Rattus norvegicus Lgi4 – Leucine-rich repeat LGI family, member 4

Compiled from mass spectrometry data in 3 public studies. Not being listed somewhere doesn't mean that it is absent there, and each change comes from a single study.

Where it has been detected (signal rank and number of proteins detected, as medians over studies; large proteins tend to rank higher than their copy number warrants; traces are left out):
cerebellum molecular layer [no. 1300 of 5100 (1 study)]
cerebellar white matter [no. 2100 of 4900 (1 study)]
hippocampus [no. 5000 of 8500 (2 studies, 4000 to 6000)]